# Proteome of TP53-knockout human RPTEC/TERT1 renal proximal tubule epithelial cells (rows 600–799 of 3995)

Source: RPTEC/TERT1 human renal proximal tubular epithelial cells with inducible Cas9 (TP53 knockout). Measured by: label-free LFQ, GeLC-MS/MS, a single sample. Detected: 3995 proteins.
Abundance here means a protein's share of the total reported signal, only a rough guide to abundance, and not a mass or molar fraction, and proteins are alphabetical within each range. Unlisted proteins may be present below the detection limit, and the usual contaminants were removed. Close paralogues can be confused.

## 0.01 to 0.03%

| gene name | accession | name |
| --- | --- | --- |
| ABCE1 | P61221 | ATP-binding cassette sub-family E member 1 |
| ACADVL | P49748 | Very long-chain specific acyl-CoA dehydrogenase, mitochondrial |
| ACAT2 | Q9BWD1 | Acetyl-CoA acetyltransferase, cytosolic |
| ACSL4 | O60488 | Long-chain-fatty-acid--CoA ligase 4 |
| AFAP1L2 | Q8N4X5 | Actin filament-associated protein 1-like 2 |
| AIMP1 | Q12904 | Aminoacyl tRNA synthase complex-interacting multifunctional protein 1 |
| ALDH1B1 | P30837 | Aldehyde dehydrogenase X, mitochondrial |
| ALDH7A1 | P49419 | Alpha-aminoadipic semialdehyde dehydrogenase |
| ALYREF | Q86V81 | THO complex subunit 4 |
| ANKLE2 | Q86XL3 | Ankyrin repeat and LEM domain-containing protein 2 |
| ANLN | Q9NQW6 | Anillin |
| ANP32A/ANP32D/ANP32CP | P39687 | Acidic leucine-rich nuclear phosphoprotein 32 family member A |
| ANXA11/ANXA13 | P50995 | Annexin A11 |
| ANXA7 | P20073 | Annexin A7 |
| APEH | P13798 | Acylamino-acid-releasing enzyme |
| APMAP | Q9HDC9 | Adipocyte plasma membrane-associated protein |
| ARHGAP1 | Q07960 | Rho GTPase-activating protein 1 |
| ATP5PD | O75947 | ATP synthase peripheral stalk subunit d, mitochondrial |
| ATP6V1A | P38606 | V-type proton ATPase catalytic subunit A |
| ATP6V1B2 | P21281 | V-type proton ATPase subunit B, brain isoform |
| ATXN2L | Q8WWM7 | Ataxin-2-like protein |
| BLVRA | P53004 | Biliverdin reductase A |
| BUB3 | O43684 | Mitotic checkpoint protein BUB3 |
| CAPN1 | P07384 | Calpain-1 catalytic subunit |
| CBX3 | Q13185 | Chromobox protein homolog 3 |
| CDC5L | Q99459 | Cell division cycle 5-like protein |
| CHAMP1 | Q96JM3 | Chromosome alignment-maintaining phosphoprotein 1 |
| CHD4/CHD5 | Q14839 | Chromodomain-helicase-DNA-binding protein 4 |
| CKAP5 | Q14008 | Cytoskeleton-associated protein 5 |
| CNBP | P62633 | CCHC-type zinc finger nucleic acid binding protein |
| CORO1B | Q9BR76 | Coronin-1B |
| CTNNB1 | P35222 | Catenin beta-1 |
| CYCS | P99999 | Cytochrome c |
| DBI | P07108 | Acyl-CoA-binding protein |
| DDX6 | P26196 | Probable ATP-dependent RNA helicase DDX6 |
| DIAPH1/MYO18B | O60610 | Protein diaphanous homolog 1 |
| DLD | P09622 | Dihydrolipoyl dehydrogenase, mitochondrial |
| DLST | P36957 | Dihydrolipoyllysine-residue succinyltransferase component of 2-oxoglutarate dehydrogenase complex, mitochondrial |
| DNM1L | O00429 | Dynamin-1-like protein |
| DOCK6 | Q96HP0 | Dedicator of cytokinesis protein 6 |
| DPP3 | Q9NY33 | Dipeptidyl peptidase 3 |
| DYNC1I2 | Q13409 | Cytoplasmic dynein 1 intermediate chain 2 |
| DYNLL1 | P63167 | Dynein light chain 1, cytoplasmic |
| ECPAS | Q5VYK3 | Proteasome adapter and scaffold protein ECM29 |
| EEA1 | Q15075 | Early endosome antigen 1 |
| EIF3E | P60228 | Eukaryotic translation initiation factor 3 subunit E |
| EIF4A3 | P38919 | Eukaryotic initiation factor 4A-III |
| EIF5 | P55010 | Eukaryotic translation initiation factor 5 |
| EIF5B | O60841 | Eukaryotic translation initiation factor 5B |
| EIF6 | P56537 | Eukaryotic translation initiation factor 6 |
| ENO2 | P09104 | Gamma-enolase |
| EPS8L2 | Q9H6S3 | Epidermal growth factor receptor kinase substrate 8-like protein 2 |
| ERAP1 | Q9NZ08 | Endoplasmic reticulum aminopeptidase 1 |
| EWSR1 | Q01844 | RNA-binding protein EWS |
| FAM120A/FAM120A2P | Q9NZB2 | Constitutive coactivator of PPAR-gamma-like protein 1 |
| FAU | P62861 | Ubiquitin-like FUBI-ribosomal protein eS30 fusion protein |
| FEN1 | P39748 | Flap endonuclease 1 |
| FERMT2 | Q96AC1 | Fermitin family homolog 2 |
| FH | P07954 | Fumarate hydratase, mitochondrial |
| FKBP1A | P62942 | Peptidyl-prolyl cis-trans isomerase FKBP1A |
| GLRX3 | O76003 | Glutaredoxin-3 |
| GMPS | P49915 | GMP synthase [glutamine-hydrolyzing] |
| GRHPR | Q9UBQ7 | Glyoxylate reductase/hydroxypyruvate reductase |
| GSTO1 | P78417 | Glutathione S-transferase omega-1 |
| H2AC21 | Q8IUE6 | Histone H2A type 2-B |
| HARS1 | P12081 | Histidine--tRNA ligase, cytoplasmic |
| HMGA1 | P17096 | High mobility group protein HMG-I/HMG-Y |
| HNRNPR | O43390 | Heterogeneous nuclear ribonucleoprotein R |
| HPRT1 | P00492 | Hypoxanthine-guanine phosphoribosyltransferase |
| HUWE1 | Q7Z6Z7 | E3 ubiquitin-protein ligase HUWE1 |
| IDH1 | O75874 | Isocitrate dehydrogenase [NADP] cytoplasmic |
| IKBIP | Q70UQ0 | Inhibitor of nuclear factor kappa-B kinase-interacting protein |
| ILF2 | Q12905 | Interleukin enhancer-binding factor 2 |
| ITGA6 | P23229 | Integrin alpha-6 |
| JPT2 | Q9H910 | Jupiter microtubule associated homolog 2 |
| JUP | P14923 | Junction plakoglobin |
| KIFC1 | Q9BW19 | Kinesin-like protein KIFC1 |
| LAMP1 | P11279 | Lysosome-associated membrane glycoprotein 1 |
| LIMA1 | Q9UHB6 | LIM domain and actin-binding protein 1 |
| LONP1 | P36776 | Lon protease homolog, mitochondrial |
| MT-CO2 | P00403 | Cytochrome c oxidase subunit 2 |
| MYH14 | Q7Z406 | Myosin-14 |
| MYLK | Q15746 | Myosin light chain kinase, smooth muscle |
| MYO1E/MYO1F | Q12965 | Unconventional myosin-Ie |
| NAA15 | Q9BXJ9 | N-alpha-acetyltransferase 15, NatA auxiliary subunit |
| NANS | Q9NR45 | N-acetylneuraminate-9-phosphate synthase |
| NAPA | P54920 | Alpha-soluble NSF attachment protein |
| NCEH1 | Q6PIU2 | Neutral cholesterol ester hydrolase 1 |
| NDUFS1 | P28331 | NADH-ubiquinone oxidoreductase 75 kDa subunit, mitochondrial |
| NOP56 | O00567 | Nucleolar protein 56 |
| NPC2 | P61916 | NPC intracellular cholesterol transporter 2 |
| NQO1 | P15559 | NAD(P)H dehydrogenase [quinone] 1 |
| NSFL1C | Q9UNZ2 | NSFL1 cofactor p47 |
| NUTF2 | P61970 | Nuclear transport factor 2 |
| OLA1 | Q9NTK5 | Obg-like ATPase 1 |
| OTUB1 | Q96FW1 | Ubiquitin thioesterase OTUB1 |
| PABPC4/PABPC4L | Q13310 | Polyadenylate-binding protein 4 |
| PALLD | Q8WX93 | Palladin |
| PAWR | Q96IZ0 | PRKC apoptosis WT1 regulator protein |
| PDXK | O00764 | Pyridoxal kinase |
| PFAS | O15067 | Phosphoribosylformylglycinamidine synthase |
| PFDN2 | Q9UHV9 | Prefoldin subunit 2 |
| PFKL | P17858 | ATP-dependent 6-phosphofructokinase, liver type |
| PITPNB | P48739 | Phosphatidylinositol transfer protein beta isoform |
| PLOD1 | Q02809 | Procollagen-lysine,2-oxoglutarate 5-dioxygenase 1 |
| PML | P29590 | Protein PML |
| PNP | P00491 | Purine nucleoside phosphorylase |
| PPP1CB | P62140 | Serine/threonine-protein phosphatase PP1-beta catalytic subunit |
| PPP2CB | P62714 | Serine/threonine-protein phosphatase 2A catalytic subunit beta isoform |
| PRDX4 | Q13162 | Peroxiredoxin-4 |
| PRKCA/PRKCB/PRKCG | P17252 | Protein kinase C alpha type |
| PRPF19 | Q9UMS4 | Pre-mRNA-processing factor 19 |
| PRPS1 | P60891 | Ribose-phosphate pyrophosphokinase 1 |
| PSMA2 | P25787 | Proteasome subunit alpha type-2 |
| PSMA4 | P25789 | Proteasome subunit alpha type-4 |
| PSMC3 | P17980 | 26S proteasome regulatory subunit 6A |
| PSMC4 | P43686 | 26S proteasome regulatory subunit 6B |
| PSMC5 | P62195 | 26S proteasome regulatory subunit 8 |
| PSMC6 | P62333 | 26S proteasome regulatory subunit 10B |
| PSMD12 | O00232 | 26S proteasome non-ATPase regulatory subunit 12 |
| PSMD4 | P55036 | 26S proteasome non-ATPase regulatory subunit 4 |
| PSMD6 | Q15008 | 26S proteasome non-ATPase regulatory subunit 6 |
| PYGL | P06737 | Glycogen phosphorylase, liver form |
| RAB14 | P61106 | Ras-related protein Rab-14 |
| RAB5C | P51148 | Ras-related protein Rab-5C |
| RAB6A/RAB6B/RAB6C | P20340 | Ras-related protein Rab-6A |
| RAI14 | Q9P0K7 | Ankycorbin |
| RALY | Q9UKM9 | RNA-binding protein Raly |
| RANBP2/RGPD1/RGPD2 | P49792 | E3 SUMO-protein ligase RanBP2 |
| RANGAP1 | P46060 | Ran GTPase-activating protein 1 |
| RBBP4 | Q09028 | Histone-binding protein RBBP4 |
| RBM14 | Q96PK6 | RNA-binding protein 14 |
| RBM25 | P49756 | RNA-binding protein 25 |
| RCC2 | Q9P258 | Protein RCC2 |
| REEP5 | Q00765 | Receptor expression-enhancing protein 5 |
| RPL18 | Q07020 | Large ribosomal subunit protein eL18 |
| RPL24 | P83731 | Large ribosomal subunit protein eL24 |
| RPL35A | P18077 | Large ribosomal subunit protein eL33 |
| RPL38 | P63173 | Large ribosomal subunit protein eL38 |
| RPL9 | P32969 | Large ribosomal subunit protein uL6 |
| RPLP1 | P05386 | Large ribosomal subunit protein P1 |
| RPN2 | P04844 | Dolichyl-diphosphooligosaccharide--protein glycosyltransferase subunit 2 |
| RPS26/RPS26P11 | P62854 | Small ribosomal subunit protein eS26 |
| RTCB | Q9Y3I0 | RNA-splicing ligase RtcB homolog |
| RUVBL1 | Q9Y265 | RuvB-like 1 |
| S100A13 | Q99584 | Protein S100-A13 |
| SAFB2 | Q14151 | Scaffold attachment factor B2 |
| SARNP | P82979 | SAP domain-containing ribonucleoprotein |
| SCIN | Q9Y6U3 | Scinderin |
| SCP2 | P22307 | Sterol carrier protein 2 |
| SDHA | P31040 | Succinate dehydrogenase [ubiquinone] flavoprotein subunit, mitochondrial |
| SEC23A | Q15436 | Protein transport protein Sec23A |
| SERPINB1/SERPINB9/SERPINI2 | P30740 | Leukocyte elastase inhibitor |
| SH3BGRL3 | Q9H299 | SH3 domain-binding glutamic acid-rich-like protein 3 |
| SMARCA5 | O60264 | SWI/SNF-related matrix-associated actin-dependent regulator of chromatin subfamily A member 5 |
| SMC1A | Q14683 | Structural maintenance of chromosomes protein 1A |
| SMC2 | O95347 | Structural maintenance of chromosomes protein 2 |
| SMC3 | Q9UQE7 | Structural maintenance of chromosomes protein 3 |
| SMC4 | Q9NTJ3 | Structural maintenance of chromosomes protein 4 |
| SNRNP70 | P08621 | U1 small nuclear ribonucleoprotein 70 kDa |
| SNRPA | P09012 | U1 small nuclear ribonucleoprotein A |
| SNRPD3 | P62318 | Small nuclear ribonucleoprotein Sm D3 |
| SNX3 | O60493 | Sorting nexin-3 |
| SRI | P30626 | Sorcin |
| SRP14 | P37108 | Signal recognition particle 14 kDa protein |
| SRRM2 | Q9UQ35 | Serine/arginine repetitive matrix protein 2 |
| SRRT | Q9BXP5 | Serrate RNA effector molecule homolog |
| SRSF2 | Q01130 | Serine/arginine-rich splicing factor 2 |
| SRSF6 | Q13247 | Serine/arginine-rich splicing factor 6 |
| SSB | P05455 | Lupus La protein |
| SSBP1 | Q04837 | Single-stranded DNA-binding protein, mitochondrial |
| STOML2 | Q9UJZ1 | Stomatin-like protein 2, mitochondrial |
| SUGT1 | Q9Y2Z0 | Protein SGT1 homolog |
| TCEA1 | P23193 | Transcription elongation factor A protein 1 |
| THRAP3 | Q9Y2W1 | Thyroid hormone receptor-associated protein 3 |
| TJP2 | Q9UDY2 | Tight junction protein 2 |
| TNPO1 | Q92973 | Transportin-1 |
| TPT1/TPT1P8 | P13693 | Translationally-controlled tumor protein |
| TPX2 | Q9ULW0 | Targeting protein for Xklp2 |
| TRA2B | P62995 | Transformer-2 protein homolog beta |
| TRIM4 | Q9C037 | E3 ubiquitin-protein ligase TRIM4 |
| TWF1 | Q12792 | Twinfilin-1 |
| TWF2/TLR9 | Q6IBS0 | Twinfilin-2 |
| TXN | P10599 | Thioredoxin |
| TXNL1 | O43396 | Thioredoxin-like protein 1 |
| TXNRD1 | Q16881 | Thioredoxin reductase 1, cytoplasmic |
| UBA2 | Q9UBT2 | SUMO-activating enzyme subunit 2 |
| UBA6 | A0AVT1 | Ubiquitin-like modifier-activating enzyme 6 |
| UBAP2L | Q14157 | Ubiquitin-associated protein 2-like |
| UBE2D3/UBE2D2/UBE2D4 | P61077 | Ubiquitin-conjugating enzyme E2 D3 |
| UBE2I | P63279 | SUMO-conjugating enzyme UBC9 |
| UQCRC2 | P22695 | Cytochrome b-c1 complex subunit 2, mitochondrial |
| USP14 | P54578 | Ubiquitin carboxyl-terminal hydrolase 14 |
| UTRN | P46939 | Utrophin |
| VAPB | O95292 | Vesicle-associated membrane protein-associated protein B/C |
| VASP | P50552 | Vasodilator-stimulated phosphoprotein |
| VAT1 | Q99536 | Synaptic vesicle membrane protein VAT-1 homolog |
| WARS1 | P23381 | Tryptophan--tRNA ligase, cytoplasmic |
| XPO1 | O14980 | Exportin-1 |
| XRN2 | Q9H0D6 | 5'-3' exoribonuclease 2 |